## RNASE6 (Ribonuclease K3), Sus scrofa

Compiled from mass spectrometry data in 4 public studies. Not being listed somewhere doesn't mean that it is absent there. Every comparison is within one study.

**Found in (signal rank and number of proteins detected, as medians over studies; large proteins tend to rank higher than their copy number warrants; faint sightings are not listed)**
  sperm; rank 1000 of 1800 (1 study)
  airway leukocytes; rank 1400 of 2400 (1 study)
  lung; rank 2000 of 4600 (1 study)
  lung; rank 2900 of 6100 (1 study)